## Mycolicibacterium smegmatis Conserved domain protein (MSMEG_1951)

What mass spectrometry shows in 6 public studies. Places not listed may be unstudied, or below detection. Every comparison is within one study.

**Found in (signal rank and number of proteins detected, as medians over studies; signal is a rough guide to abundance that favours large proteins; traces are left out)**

cultured cells: #300 of 3200 (6 studies, 120 to 580)

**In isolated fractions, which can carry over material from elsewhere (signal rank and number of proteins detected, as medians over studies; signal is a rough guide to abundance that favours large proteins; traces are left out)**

cultured cells, ribosomes: #170 of 3100 (1 study)

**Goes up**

altRP complement vs ΔaltRP mutant, both zinc-limited — Mycolicibacterium smegmatis mc2155 altRP deletion mutant complemented with altRP in trans cultures vs Mycolicibacterium smegmatis mc2155 altRP operon deletion mutant cultures — 3.1x (n=3)

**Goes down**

zinc-limited vs zinc-replete medium — Mycolicibacterium smegmatis mc2155 wild-type cultures — 3.6x (n=3)